Derpc, Decreased expression in renal and prostate cancer protein, Rattus norvegicus [B2RYL1]

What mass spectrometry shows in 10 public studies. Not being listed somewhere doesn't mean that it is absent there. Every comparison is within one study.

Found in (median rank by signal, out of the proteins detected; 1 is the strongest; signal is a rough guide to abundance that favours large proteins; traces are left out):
skeletal muscle | rank 680 of 1700 (1 study)
spleen | rank 1000 of 2600 (1 study)
brain | rank 2300 of 5500 (2 studies, 1900 to 2600)
kidney | rank 1700 of 2900 (1 study)
testis | rank 2100 of 4200 (2 studies, 1600 to 2500)
INS-1 832/13 cells | rank 1900 of 3200 (1 study)
liver | rank 2500 of 4900 (2 studies, 1300 to 3700)
lung | rank 2400 of 3900 (2 studies, 1500 to 3400)
atrial cardiomyocytes | rank 2600 of 4400 (1 study)
heart | rank 2700 of 4200 (2 studies, 1200 to 4300)
primitive heart tube | rank 3900 of 7100 (1 study)
spinal cord | rank 4000 of 7100 (1 study)
bone marrow mesenchymal stromal cells | rank 4300 of 7300 (1 study)
heart primordium | rank 4500 of 7200 (1 study)

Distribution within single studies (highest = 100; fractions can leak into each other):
skeletal muscle 100, spleen 47, heart 40, liver 35, down to brain 18

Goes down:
rat PC12 cells (total cell lysate); ATG5 knockout vs wild type: 2.1-fold (n=3)

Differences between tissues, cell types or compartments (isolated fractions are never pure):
Rattus norvegicus; skeletal muscle vs heart: 3-fold higher (n=8, technical repeats)
Rattus norvegicus; testis vs kidney: 2.9-fold higher (n=4)